**Protein content of developing mouse sciatic nerve (rows 1–471 of 3297)**

Sciatic nerves were taken from young mice during the period when Schwann cells wrap axons in myelin, and the nerves were profiled by label-free mass spectrometry. The material pools control nerves with nerves in which neddylation was blocked in Schwann cells, for example by deleting Nae1. Nae1 is a subunit of the enzyme that starts the attachment of the ubiquitin-like protein NEDD8 to its targets, most notably the cullin subunits of cullin-RING ubiquitin ligases.

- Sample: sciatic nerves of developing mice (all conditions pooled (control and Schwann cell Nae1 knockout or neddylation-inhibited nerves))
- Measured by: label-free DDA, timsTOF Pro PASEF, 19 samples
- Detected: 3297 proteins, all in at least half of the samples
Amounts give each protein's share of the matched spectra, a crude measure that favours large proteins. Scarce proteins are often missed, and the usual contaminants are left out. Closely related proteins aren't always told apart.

- Actin, cytoplasmic 1 (Actb): 1.8%
- Tubulin alpha-1A chain (Tuba1a): 1.8%
- Tubulin beta-5 chain (Tubb5): 1.2%
- Neurofilament medium polypeptide (Nefm): 1.2%
- Periaxin (Prx): 1.2%
- Vimentin (Vim): 1.1%
- Laminin subunit alpha-2 (Lama2): 0.97%
- Spectrin alpha chain, non-erythrocytic 1 (Sptan1): 0.93%
- Basement membrane-specific heparan sulfate proteoglycan core protein (Hspg2): 0.8%
- Neurofilament light polypeptide (Nefl): 0.74%
- Plectin (Plec): 0.73%
- Cytoplasmic dynein 1 heavy chain 1 (Dync1h1): 0.72%
- Spectrin beta chain, non-erythrocytic 1 (Sptbn1): 0.71%
- Clathrin heavy chain 1 (Cltc): 0.66%
- Collagen alpha-1(XIV) chain (Col14a1): 0.59%
- Myelin protein P0 (Mpz): 0.54%
- Laminin subunit beta-1 (Lamb1): 0.52%
- Laminin subunit gamma-1 (Lamc1): 0.52%
- Heat shock cognate 71 kDa protein (Hspa8): 0.51%
- Fatty acid synthase (Fasn): 0.5%
- ATP synthase F(1) complex catalytic subunit beta, mitochondrial (Atp5f1b): 0.46%
- Glyceraldehyde-3-phosphate dehydrogenase (Gapdh): 0.45%
- Filamin-B (Flnb): 0.45%
- Myosin-9 (Myh9): 0.44%
- 2',3'-cyclic-nucleotide 3'-phosphodiesterase (Cnp): 0.44%
- Dihydropyrimidinase-related protein 2 (Dpysl2): 0.44%
- Elongation factor 2 (Eef2): 0.43%
- Collagen alpha-1(VI) chain (Col6a1): 0.39%
- Transketolase (Tkt): 0.39%
- Talin-1 (Tln1): 0.38%
- Heat shock protein HSP 90-beta (Hsp90ab1): 0.37%
- Elongation factor 1-alpha 1 (Eef1a1): 0.36%
- Alpha-enolase (Eno1): 0.36%
- Peripherin (Prph): 0.34%
- Microtubule-associated protein 1B (Map1b): 0.34%
- Creatine kinase B-type (Ckb): 0.33%
- Band 4.1-like protein 2 (Epb41l2): 0.32%
- Myelin basic protein (Mbp): 0.32%
- Transitional endoplasmic reticulum ATPase (Vcp): 0.31%
- Laminin subunit alpha-4 (Lama4): 0.31%
- Pyruvate kinase PKM (Pkm): 0.31%
- Fibrillin-1 (Fbn1): 0.31%
- Nidogen-1 (Nid1): 0.3%
- Fibronectin (Fn1): 0.29%
- Annexin A6 (Anxa6): 0.29%
- Filamin-A (Flna): 0.29%
- Complement C3 (C3): 0.28%
- Annexin A2 (Anxa2): 0.27%
- Microtubule-associated protein 4 (Map4): 0.27%
- Neurofilament heavy polypeptide (Nefh): 0.27%
- Endoplasmin (Hsp90b1): 0.26%
- Rab GDP dissociation inhibitor beta (Gdi2): 0.26%
- Nestin (Nes): 0.25%
- Periostin (Postn): 0.25%
- Ubiquitin-like modifier-activating enzyme 1 (Uba1): 0.24%
- Fructose-bisphosphate aldolase A (Aldoa): 0.24%
- Sodium/potassium-transporting ATPase subunit alpha-1 (Atp1a1): 0.24%
- Tubulin beta-2A chain (Tubb2a): 0.23%
- ATP-citrate synthase (Acly): 0.22%
- ATP synthase F(1) complex subunit alpha, mitochondrial (Atp5f1a): 0.22%
- Protein disulfide-isomerase (P4hb): 0.22%
- 14-3-3 protein epsilon (Ywhae): 0.22%
- Hydroxymethylglutaryl-CoA synthase, cytoplasmic (Hmgcs1): 0.21%
- Transforming growth factor-beta-induced protein ig-h3 (Tgfbi): 0.21%
- Calpain-2 catalytic subunit (Capn2): 0.21%
- Collagen alpha-1(XII) chain (Col12a1): 0.21%
- Serpin H1 (Serpinh1): 0.21%
- Gelsolin (Gsn): 0.21%
- Vinculin (Vcl): 0.21%
- Adenosylhomocysteinase (Ahcy): 0.2%
- Laminin subunit beta-2 (Lamb2): 0.2%
- Tubulin beta-3 chain (Tubb3): 0.2%
- Protein NDRG1 (Ndrg1): 0.2%
- Moesin (Msn): 0.19%
- Actin, alpha cardiac muscle 1 (Actc1): 0.19%
- Mimecan (Ogn): 0.19%
- A-kinase anchor protein 12 (Akap12): 0.19%
- Endoplasmic reticulum chaperone BiP (Hspa5): 0.19%
- Annexin A5 (Anxa5): 0.19%
- Decorin (Dcn): 0.19%
- Adenylyl cyclase-associated protein 1 (Cap1): 0.18%
- Collagen alpha-2(VI) chain (Col6a2): 0.18%
- Lumican (Lum): 0.18%
- Phosphoglycerate kinase 1 (Pgk1): 0.17%
- Fascin (Fscn1): 0.17%
- Histone H2B type 1-F/J/L (H2bc7/H2bc3/Hist1h2bp): 0.17%
- Reticulon-4 (Rtn4): 0.17%
- Microtubule-associated protein 1A (Map1a): 0.17%
- Alpha-actinin-4 (Actn4): 0.17%
- Integrin beta-4 (Itgb4): 0.17%
- Synaptic vesicle membrane protein VAT-1 homolog-like (Vat1l): 0.17%
- Alpha-2-HS-glycoprotein (Ahsg): 0.17%
- Pregnancy zone protein (Pzp): 0.16%
- Ras GTPase-activating-like protein IQGAP1 (Iqgap1): 0.16%
- Glycogen phosphorylase, brain form (Pygb): 0.16%
- Dystonin (Dst): 0.16%
- 60 kDa heat shock protein, mitochondrial (Hspd1): 0.16%
- Phosphoglycerate mutase 1 (Pgam1): 0.16%
- Nidogen-2 (Nid2): 0.15%
- Band 4.1-like protein 3 (Epb41l3): 0.15%
- Protein disulfide-isomerase A3 (Pdia3): 0.15%
- Prolow-density lipoprotein receptor-related protein 1 (Lrp1): 0.15%
- Rab GDP dissociation inhibitor alpha (Gdi1): 0.15%
- Heat shock protein HSP 90-alpha (Hsp90aa1): 0.15%
- Heat shock 70 kDa protein 12A (Hspa12a): 0.15%
- Ceruloplasmin (Cp): 0.15%
- L-lactate dehydrogenase B chain (Ldhb): 0.15%
- 14-3-3 protein zeta/delta (Ywhaz): 0.15%
- Calreticulin (Calr): 0.15%
- Trifunctional enzyme subunit alpha, mitochondrial (Hadha): 0.14%
- Collagen alpha-1(I) chain (Col1a1): 0.14%
- Prelamin-A/C (Lmna): 0.14%
- Inositol 1,4,5-trisphosphate-gated calcium channel ITPR3 (Itpr3): 0.14%
- 2-oxoglutarate dehydrogenase complex component E1 (Ogdh): 0.14%
- Aconitate hydratase, mitochondrial (Aco2): 0.14%
- Calnexin (Canx): 0.14%
- Serine/threonine-protein phosphatase 2A 65 kDa regulatory subunit A alpha isoform (Ppp2r1a): 0.13%
- AP-2 complex subunit beta (Ap2b1): 0.13%
- Calmodulin (Calm1): 0.13%
- Integrin alpha-6 (Itga6): 0.13%
- Lamin-B1 (Lmnb1): 0.13%
- Myosin-10 (Myh10): 0.13%
- Collagen alpha-2(I) chain (Col1a2): 0.13%
- Dystrophin (Dmd): 0.13%
- Talin-2 (Tln2): 0.13%
- Alpha-1-antitrypsin 1-1 (Serpina1a): 0.12%
- L-lactate dehydrogenase A chain (Ldha): 0.12%
- Hemoglobin subunit beta-1 (Hbb-b1): 0.12%
- Dihydropyrimidinase-related protein 3 (Dpysl3): 0.12%
- Eukaryotic initiation factor 4A-I (Eif4a1): 0.12%
- Glucose-6-phosphate isomerase (Gpi): 0.12%
- Farnesyl pyrophosphate synthase (Fdps): 0.12%
- Dynactin subunit 1 (Dctn1): 0.12%
- Sodium/potassium-transporting ATPase subunit alpha-3 (Atp1a3): 0.12%
- Carboxylesterase 1C (Ces1c): 0.12%
- Calumenin (Calu): 0.12%
- 14-3-3 protein gamma (Ywhag): 0.12%
- V-type proton ATPase subunit B, brain isoform (Atp6v1b2): 0.12%
- Myosin-14 (Myh14): 0.11%
- Prolyl endopeptidase (Prep): 0.11%
- von Willebrand factor A domain-containing protein 5A (Vwa5a): 0.11%
- Isocitrate dehydrogenase [NADP] cytoplasmic (Idh1): 0.11%
- CD9 antigen (Cd9): 0.11%
- Neutral alpha-glucosidase AB (Ganab): 0.11%
- V-type proton ATPase catalytic subunit A (Atp6v1a): 0.11%
- Elongation factor 1-gamma (Eef1g): 0.11%
- AP-2 complex subunit alpha-2 (Ap2a2): 0.11%
- Hemopexin (Hpx): 0.11%
- Guanine nucleotide-binding protein G(i) subunit alpha-2 (Gnai2): 0.11%
- Catalase (Cat): 0.11%
- Unconventional myosin-Ic (Myo1c): 0.11%
- 6-phosphogluconate dehydrogenase, decarboxylating (Pgd): 0.11%
- Apolipoprotein A-I (Apoa1): 0.11%
- Importin subunit beta-1 (Kpnb1): 0.11%
- Ubiquitin carboxyl-terminal hydrolase 5 (Usp5): 0.11%
- Serpin B6 (Serpinb6): 0.1%
- Alanine--tRNA ligase, cytoplasmic (Aars1): 0.1%
- Acetyl-CoA carboxylase 1 (Acaca): 0.1%
- Histone H4 (H4c1): 0.1%
- Alpha-adducin (Add1): 0.1%
- Cullin-associated NEDD8-dissociated protein 1 (Cand1): 0.1%
- Tubulin beta-4B chain (Tubb4b): 0.1%
- 26S proteasome non-ATPase regulatory subunit 2 (Psmd2): 0.1%
- Ribonuclease inhibitor (Rnh1): 0.1%
- E3 ubiquitin-protein ligase NEDD4 (Nedd4): 0.099%
- Plastin-2 (Lcp1): 0.099%
- Cofilin-1 (Cfl1): 0.097%
- Collagen alpha-1(XXVIII) chain (Col28a1): 0.096%
- T-complex protein 1 subunit alpha (Tcp1): 0.096%
- T-complex protein 1 subunit eta (Cct7): 0.095%
- Malate dehydrogenase, mitochondrial (Mdh2): 0.095%
- Vitamin D-binding protein (Gc): 0.094%
- Heat shock 70 kDa protein 4 (Hspa4): 0.094%
- Vesicle-fusing ATPase (Nsf): 0.092%
- Kinesin-1 heavy chain (Kif5b): 0.092%
- 14-3-3 protein beta/alpha (Ywhab): 0.092%
- 14-3-3 protein theta (Ywhaq): 0.092%
- Gamma-enolase (Eno2): 0.092%
- Importin-5 (Ipo5): 0.09%
- Protein disulfide-isomerase A6 (Pdia6): 0.09%
- Ubiquitin carboxyl-terminal hydrolase isozyme L1 (Uchl1): 0.09%
- Coatomer subunit gamma-1 (Copg1): 0.09%
- Guanine nucleotide-binding protein G(I)/G(S)/G(T) subunit beta-1 (Gnb1): 0.09%
- Heterogeneous nuclear ribonucleoprotein K (Hnrnpk): 0.089%
- Staphylococcal nuclease domain-containing protein 1 (Snd1): 0.089%
- Cytosolic non-specific dipeptidase (Cndp2): 0.089%
- ATP-dependent 6-phosphofructokinase, platelet type (Pfkp): 0.089%
- Myristoylated alanine-rich C-kinase substrate (Marcks): 0.088%
- Astrocytic phosphoprotein PEA-15 (Pea15): 0.087%
- Vigilin (Hdlbp): 0.086%
- Apolipoprotein A-IV (Apoa4): 0.086%
- Rho GDP-dissociation inhibitor 1 (Arhgdia): 0.086%
- Neural cell adhesion molecule 1 (Ncam1): 0.086%
- Coatomer subunit beta' (Copb2): 0.085%
- Dystroglycan 1 (Dag1): 0.085%
- Transforming protein RhoA (Rhoa): 0.085%
- Syntaxin-binding protein 1 (Stxbp1): 0.085%
- Aldehyde dehydrogenase, mitochondrial (Aldh2): 0.085%
- Dynamin-1 (Dnm1): 0.085%
- Dolichyl-diphosphooligosaccharide--protein glycosyltransferase subunit 1 (Rpn1): 0.084%
- Serine/threonine-protein phosphatase PP1-alpha catalytic subunit (Ppp1ca): 0.084%
- T-complex protein 1 subunit beta (Cct2): 0.084%
- Hypoxia up-regulated protein 1 (Hyou1): 0.084%
- Coatomer subunit beta (Copb1): 0.084%
- EH domain-containing protein 1 (Ehd1): 0.083%
- S-formylglutathione hydrolase (Esd): 0.083%
- 3-ketoacyl-CoA thiolase, mitochondrial (Acaa2): 0.083%
- Actin-related protein 3 (Actr3): 0.082%
- Collagen alpha-5(VI) chain (Col6a5): 0.082%
- 2-hydroxyacylsphingosine 1-beta-galactosyltransferase (Ugt8): 0.082%
- Coatomer subunit alpha (Copa): 0.082%
- Fibrinogen beta chain (Fgb): 0.082%
- Bifunctional glutamate/proline--tRNA ligase (Eprs1): 0.082%
- T-complex protein 1 subunit gamma (Cct3): 0.081%
- von Willebrand factor A domain-containing protein 1 (Vwa1): 0.08%
- Fibrinogen gamma chain (Fgg): 0.08%
- Dolichyl-diphosphooligosaccharide--protein glycosyltransferase subunit 2 (Rpn2): 0.08%
- Synaptic vesicle membrane protein VAT-1 homolog (Vat1): 0.08%
- T-complex protein 1 subunit delta (Cct4): 0.08%
- Programmed cell death 6-interacting protein (Pdcd6ip): 0.079%
- Vacuolar protein sorting-associated protein 35 (Vps35): 0.079%
- Reticulocalbin-3 (Rcn3): 0.078%
- Catenin alpha-1 (Ctnna1): 0.078%
- ATP-dependent RNA helicase DDX3X (Ddx3x): 0.078%
- UDP-glucose:glycoprotein glucosyltransferase 1 (Uggt1): 0.077%
- Dihydropyrimidinase-related protein 1 (Crmp1): 0.077%
- Ribosome-binding protein 1 (Rrbp1): 0.076%
- Cytoplasmic aconitate hydratase (Aco1): 0.076%
- ATP-dependent RNA helicase A (Dhx9): 0.076%
- Protein transport protein Sec31A (Sec31a): 0.076%
- Advillin (Avil): 0.075%
- T-complex protein 1 subunit zeta (Cct6a): 0.075%
- Glycine--tRNA ligase (Gars1): 0.075%
- NADH-cytochrome b5 reductase 3 (Cyb5r3): 0.074%
- Succinyl-CoA:3-ketoacid coenzyme A transferase 1, mitochondrial (Oxct1): 0.074%
- Major vault protein (Mvp): 0.074%
- Heterogeneous nuclear ribonucleoprotein U (Hnrnpu): 0.074%
- Cytoskeleton-associated protein 4 (Ckap4): 0.074%
- Integrin beta-1 (Itgb1): 0.073%
- EH domain-containing protein 2 (Ehd2): 0.073%
- Complement factor H (Cfh): 0.073%
- Septin-2 (Septin2): 0.072%
- DNA damage-binding protein 1 (Ddb1): 0.072%
- MICOS complex subunit Mic60 (Immt): 0.072%
- T-complex protein 1 subunit epsilon (Cct5): 0.072%
- Dynamin-1-like protein (Dnm1l): 0.072%
- Protein disulfide-isomerase A4 (Pdia4): 0.072%
- Calpain small subunit 1 (Capns1): 0.072%
- Glyoxalase domain-containing protein 4 (Glod4): 0.071%
- Peroxiredoxin-1 (Prdx1): 0.071%
- KN motif and ankyrin repeat domain-containing protein 4 (Kank4): 0.071%
- Protein farnesyltransferase/geranylgeranyltransferase type-1 subunit alpha (Fnta): 0.071%
- Collagen alpha-1(XV) chain (Col15a1): 0.071%
- Prolargin (Prelp): 0.07%
- Malate dehydrogenase, cytoplasmic (Mdh1): 0.07%
- WD repeat-containing protein 1 (Wdr1): 0.07%
- Transaldolase (Taldo1): 0.069%
- Dipeptidyl peptidase 3 (Dpp3): 0.069%
- Peptidyl-prolyl cis-trans isomerase A (Ppia): 0.069%
- Mitogen-activated protein kinase 1 (Mapk1): 0.068%
- Isopentenyl-diphosphate Delta-isomerase 1 (Idi1): 0.068%
- T-complex protein 1 subunit theta (Cct8): 0.068%
- Myosin light polypeptide 6 (Myl6): 0.068%
- Puromycin-sensitive aminopeptidase (Npepps): 0.068%
- Myelin-associated glycoprotein (Mag): 0.068%
- Spliceosome RNA helicase Ddx39b (Ddx39b): 0.068%
- Golgi apparatus protein 1 (Glg1): 0.067%
- Neprilysin (Mme): 0.067%
- Sterol-4-alpha-carboxylate 3-dehydrogenase, decarboxylating (Nsdhl): 0.067%
- Adenosine kinase (Adk): 0.067%
- Antithrombin-III (Serpinc1): 0.067%
- Biglycan (Bgn): 0.066%
- Cytosol aminopeptidase (Lap3): 0.066%
- Nucleoside diphosphate kinase B (Nme2): 0.066%
- Protein transport protein Sec23A (Sec23a): 0.066%
- Glycine amidinotransferase, mitochondrial (Gatm): 0.066%
- Creatine kinase M-type (Ckm): 0.066%
- Phosphatidylethanolamine-binding protein 1 (Pebp1): 0.066%
- Leukotriene A-4 hydrolase (Lta4h): 0.065%
- Collagen alpha-2(IV) chain (Col4a2): 0.064%
- Sarcoplasmic/endoplasmic reticulum calcium ATPase 2 (Atp2a2): 0.064%
- Secernin-1 (Scrn1): 0.064%
- D-3-phosphoglycerate dehydrogenase (Phgdh): 0.064%
- Catenin delta-1 (Ctnnd1): 0.064%
- ADP/ATP translocase 1 (Slc25a4): 0.064%
- Trifunctional enzyme subunit beta, mitochondrial (Hadhb): 0.064%
- Catenin beta-1 (Ctnnb1): 0.063%
- Aspartate aminotransferase, cytoplasmic (Got1): 0.063%
- Synemin (Synm): 0.063%
- Heterogeneous nuclear ribonucleoproteins A2/B1 (Hnrnpa2b1): 0.063%
- Fermitin family homolog 2 (Fermt2): 0.063%
- Chondroitin sulfate proteoglycan 4 (Cspg4): 0.063%
- Glutathione S-transferase P 1 (Gstp1): 0.063%
- NADH-ubiquinone oxidoreductase 75 kDa subunit, mitochondrial (Ndufs1): 0.063%
- ADP-ribosylation factor 5 (Arf5): 0.063%
- Lanosterol synthase (Lss): 0.062%
- Extended synaptotagmin-1 (Esyt1): 0.062%
- Hexokinase-1 (Hk1): 0.062%
- Chloride intracellular channel protein 4 (Clic4): 0.062%
- Macrophage mannose receptor 1 (Mrc1): 0.061%
- Electrogenic aspartate/glutamate antiporter SLC25A12, mitochondrial (Slc25a12): 0.061%
- Prenylcysteine oxidase 1 (Pcyox1): 0.06%
- Cytoplasmic dynein 1 intermediate chain 2 (Dync1i2): 0.06%
- Gamma-synuclein (Sncg): 0.06%
- Alpha-catulin (Ctnnal1): 0.06%
- NADPH--cytochrome P450 reductase (Por): 0.06%
- Heat shock 70 kDa protein 4L (Hspa4l): 0.06%
- Delta-aminolevulinic acid dehydratase (Alad): 0.059%
- Plastin-3 (Pls3): 0.059%
- Plasminogen (Plg): 0.059%
- Eukaryotic translation initiation factor 3 subunit A (Eif3a): 0.059%
- Heterogeneous nuclear ribonucleoprotein L (Hnrnpl): 0.059%
- Septin-7 (Septin7): 0.059%
- Stress-70 protein, mitochondrial (Hspa9): 0.059%
- 116 kDa U5 small nuclear ribonucleoprotein component (Eftud2): 0.059%
- Tropomyosin alpha-4 chain (Tpm4): 0.059%
- Tryptophan--tRNA ligase, cytoplasmic (Wars1): 0.059%
- Acetoacetyl-CoA synthetase (Aacs): 0.058%
- NADH dehydrogenase [ubiquinone] iron-sulfur protein 2, mitochondrial (Ndufs2): 0.058%
- Non-selective voltage-gated ion channel VDAC2 (Vdac2): 0.058%
- Protein S100-B (S100b): 0.058%
- Glutamate dehydrogenase 1, mitochondrial (Glud1): 0.058%
- Dystrophin-related protein 2 (Drp2): 0.058%
- Small ribosomal subunit protein uS5 (Rps2): 0.058%
- Aspartate aminotransferase, mitochondrial (Got2): 0.058%
- Serine--tRNA ligase, cytoplasmic (Sars1): 0.058%
- Acetyl-CoA acetyltransferase, cytosolic (Acat2): 0.058%
- Hemoglobin subunit alpha (Hba): 0.057%
- Vesicle-associated membrane protein-associated protein A (Vapa): 0.057%
- Exportin-1 (Xpo1): 0.057%
- Bleomycin hydrolase (Blmh): 0.057%
- Alpha-centractin (Actr1a): 0.057%
- Ubiquitin thioesterase OTUB1 (Otub1): 0.057%
- Heterogeneous nuclear ribonucleoprotein Q (Syncrip): 0.057%
- Ankyrin-3 (Ank3): 0.057%
- Glutathione S-transferase Mu 5 (Gstm5): 0.057%
- Phosphoserine aminotransferase (Psat1): 0.057%
- Tropomyosin alpha-1 chain (Tpm1): 0.056%
- ATP-dependent RNA helicase DDX1 (Ddx1): 0.056%
- Alpha-aminoadipic semialdehyde dehydrogenase (Aldh7a1): 0.056%
- Inter-alpha-trypsin inhibitor heavy chain H5 (Itih5): 0.056%
- LIM and calponin homology domains-containing protein 1 (Limch1): 0.056%
- Alpha-crystallin B chain (Cryab): 0.056%
- Bifunctional purine biosynthesis protein ATIC (Atic): 0.056%
- Cathepsin D (Ctsd): 0.056%
- Ankyrin-2 (Ank2): 0.056%
- Alpha-fetoprotein (Afp): 0.056%
- Protein PALS2 (Pals2): 0.055%
- Caveolin-1 (Cav1): 0.055%
- Leucine-rich PPR motif-containing protein, mitochondrial (Lrpprc): 0.055%
- Isocitrate dehydrogenase [NADP], mitochondrial (Idh2): 0.055%
- Succinate dehydrogenase [ubiquinone] flavoprotein subunit, mitochondrial (Sdha): 0.055%
- Dolichyl-diphosphooligosaccharide--protein glycosyltransferase 48 kDa subunit (Ddost): 0.055%
- Trifunctional purine biosynthetic protein adenosine-3 (Gart): 0.055%
- Aldo-keto reductase family 1 member A1 (Akr1a1): 0.055%
- Cell adhesion molecule 4 (Cadm4): 0.054%
- Prolyl 4-hydroxylase subunit alpha-1 (P4ha1): 0.054%
- Small ribosomal subunit protein uS3 (Rps3): 0.054%
- Cytochrome b-c1 complex subunit 1, mitochondrial (Uqcrc1): 0.054%
- Small ribosomal subunit protein RACK1 (Rack1): 0.054%
- Eukaryotic initiation factor 4A-III (Eif4a3): 0.054%
- U5 small nuclear ribonucleoprotein 200 kDa helicase (Snrnp200): 0.054%
- Glutathione S-transferase Mu 1 (Gstm1): 0.054%
- Protein Niban 2 (Niban2): 0.054%
- Signal transducer and activator of transcription 3 (Stat3): 0.054%
- Small ribosomal subunit protein uS2 (Rpsa): 0.053%
- Long-chain specific acyl-CoA dehydrogenase, mitochondrial (Acadl): 0.053%
- SPARC (Sparc): 0.053%
- Cytoplasmic dynein 1 light intermediate chain 2 (Dync1li2): 0.053%
- Transcription intermediary factor 1-beta (Trim28): 0.053%
- Small ribosomal subunit protein eS7 (Rps7): 0.053%
- Reticulocalbin-1 (Rcn1): 0.053%
- Septin-9 (Septin9): 0.053%
- Myelin P2 protein (Pmp2): 0.053%
- Heterogeneous nuclear ribonucleoprotein M (Hnrnpm): 0.052%
- Triosephosphate isomerase (Tpi1): 0.052%
- Tubulin beta-4A chain (Tubb4a): 0.052%
- Polypyrimidine tract-binding protein 1 (Ptbp1): 0.052%
- Cell division control protein 42 homolog (Cdc42): 0.052%
- Ubiquitin carboxyl-terminal hydrolase 9X (Usp9x): 0.052%
- Serine/threonine-protein kinase LMTK1 (Aatk): 0.052%
- Thioredoxin reductase 1, cytoplasmic (Txnrd1): 0.052%
- Ras-related protein Rab-1A (Rab1a): 0.051%
- Complement factor B (Cfb): 0.051%
- AP-1 complex subunit beta-1 (Ap1b1): 0.051%
- Kinesin-like protein KIF1A (Kif1a): 0.051%
- Aldo-keto reductase family 1 member B1 (Akr1b1): 0.051%
- BOS complex subunit NOMO1 (Nomo1): 0.051%
- Asparagine--tRNA ligase, cytoplasmic (Nars1): 0.05%
- Nucleosome assembly protein 1-like 1 (Nap1l1): 0.05%
- Calpain-1 catalytic subunit (Capn1): 0.05%
- Creatine kinase U-type, mitochondrial (Ckmt1): 0.05%
- Cytoplasmic dynein 1 light intermediate chain 1 (Dync1li1): 0.05%
- NAD-dependent protein deacetylase sirtuin-2 (Sirt2): 0.05%
- Non-selective voltage-gated ion channel VDAC1 (Vdac1): 0.05%
- Aspartate--tRNA ligase, cytoplasmic (Dars1): 0.05%
- Eukaryotic translation initiation factor 5A-1 (Eif5a): 0.05%
- Breast carcinoma-amplified sequence 1 homolog (Bcas1): 0.049%
- AP-2 complex subunit alpha-1 (Ap2a1): 0.049%
- Electron transfer flavoprotein subunit alpha, mitochondrial (Etfa): 0.049%
- Matrilin-2 (Matn2): 0.049%
- Large ribosomal subunit protein uL10 (Rplp0): 0.049%
- EH domain-containing protein 4 (Ehd4): 0.049%
- Cytochrome b-c1 complex subunit 2, mitochondrial (Uqcrc2): 0.049%
- Glycerol-3-phosphate dehydrogenase [NAD(+)], cytoplasmic (Gpd1): 0.049%
- Coronin-1B (Coro1b): 0.049%
- Poly(rC)-binding protein 1 (Pcbp1): 0.049%
- 26S proteasome non-ATPase regulatory subunit 1 (Psmd1): 0.049%
- Peroxiredoxin-6 (Prdx6): 0.049%
- Dihydropyrimidinase-related protein 5 (Dpysl5): 0.048%
- Acetyl-CoA acetyltransferase, mitochondrial (Acat1): 0.048%
- Citrate synthase, mitochondrial (Cs): 0.048%
- Peroxiredoxin-5, mitochondrial (Prdx5): 0.048%
- S-phase kinase-associated protein 1 (Skp1): 0.048%
- 4-trimethylaminobutyraldehyde dehydrogenase (Aldh9a1): 0.048%
- Copine-6 (Cpne6): 0.048%
- Glycerol-3-phosphate dehydrogenase, mitochondrial (Gpd2): 0.048%
- Heat shock protein 105 kDa (Hsph1): 0.048%
- Sodium/potassium-transporting ATPase subunit alpha-2 (Atp1a2): 0.047%
- Guanine nucleotide-binding protein G(q) subunit alpha (Gnaq): 0.047%
- Multifunctional protein CAD (Cad): 0.047%
- Dynamin-2 (Dnm2): 0.047%
- cAMP-dependent protein kinase type II-beta regulatory subunit (Prkar2b): 0.047%
- Integrin alpha-V (Itgav): 0.047%
- Bifunctional phosphoribosylaminoimidazole carboxylase/phosphoribosylaminoimidazole succinocarboxamide synthetase (Paics): 0.047%
- Ras-related protein Ral-A (Rala): 0.047%
- 26S proteasome regulatory subunit 6A (Psmc3): 0.047%
- 26S proteasome non-ATPase regulatory subunit 12 (Psmd12): 0.047%
- Sodium/potassium-transporting ATPase subunit beta-3 (Atp1b3): 0.047%
- Peroxisomal multifunctional enzyme type 2 (Hsd17b4): 0.047%
- C-1-tetrahydrofolate synthase, cytoplasmic (Mthfd1): 0.046%
- Caveolae-associated protein 1 (Cavin1): 0.046%
- Tight junction protein 1 (Tjp1): 0.046%
- Thrombospondin-4 (Thbs4): 0.046%
- Actin-related protein 2/3 complex subunit 2 (Arpc2): 0.046%
- Coatomer subunit delta (Arcn1): 0.046%
- Perilipin-3 (Plin3): 0.046%
- Galectin-1 (Lgals1): 0.046%
- Leucine--tRNA ligase, cytoplasmic (Lars1): 0.045%
- 3-ketoacyl-CoA thiolase A, peroxisomal (Acaa1a): 0.045%
- Heterogeneous nuclear ribonucleoprotein U-like protein 2 (Hnrnpul2): 0.045%
- Unconventional myosin-Ib (Myo1b): 0.045%
- Cytoplasmic FMR1-interacting protein 1 (Cyfip1): 0.045%
- 26S proteasome non-ATPase regulatory subunit 6 (Psmd6): 0.045%
- Methylmalonate-semialdehyde/malonate-semialdehyde dehydrogenase [acylating], mitochondrial (Aldh6a1): 0.045%
- Threonine--tRNA ligase 1, cytoplasmic (Tars1): 0.045%
- Peroxiredoxin-2 (Prdx2): 0.045%
- 4-aminobutyrate aminotransferase, mitochondrial (Abat): 0.045%
- Fibrillin-2 (Fbn2): 0.044%
- Sulfotransferase 1A1 (Sult1a1): 0.044%
- Aminopeptidase N (Anpep): 0.044%
- Thioredoxin domain-containing protein 5 (Txndc5): 0.044%
- GTP-binding nuclear protein Ran (Ran): 0.044%
- Serine/threonine-protein phosphatase 2A catalytic subunit beta isoform (Ppp2cb): 0.044%
- Ras-related protein Rab-2A (Rab2a): 0.044%
- Unconventional myosin-XVIIIa (Myo18a): 0.044%
- Tripeptidyl-peptidase 2 (Tpp2): 0.044%
- Eukaryotic translation initiation factor 3 subunit B (Eif3b): 0.044%
- Alpha-1-antitrypsin 1-2 (Serpina1b): 0.043%
- Valine--tRNA ligase (Vars1): 0.043%
- Cell surface glycoprotein MUC18 (Mcam): 0.043%
- Polyadenylate-binding protein 1 (Pabpc1): 0.043%
- Peptidyl-prolyl cis-trans isomerase FKBP9 (Fkbp9): 0.043%
- Cytochrome c oxidase subunit 2 (Mtco2): 0.043%
- Fibrinogen alpha chain (Fga): 0.043%
- Procollagen C-endopeptidase enhancer 1 (Pcolce): 0.043%
- Alkyldihydroxyacetonephosphate synthase, peroxisomal (Agps): 0.043%
- Phospholipase A-2-activating protein (Plaa): 0.043%
- Ras-related protein Rab-14 (Rab14): 0.043%
- Kinesin-like protein KIF21A (Kif21a): 0.042%
- Microtubule-associated protein RP/EB family member 1 (Mapre1): 0.042%

The abundant proteins come from every main part of a peripheral nerve. Periaxin, myelin protein P0, myelin basic protein and CNP come from myelinating Schwann cells, and laminins, perlecan, nidogen and collagens come from the basal lamina and connective tissue. Neurofilaments and peripherin come from axons, while complement C3 shows that blood and interstitial fluid are also present in the dissected nerve.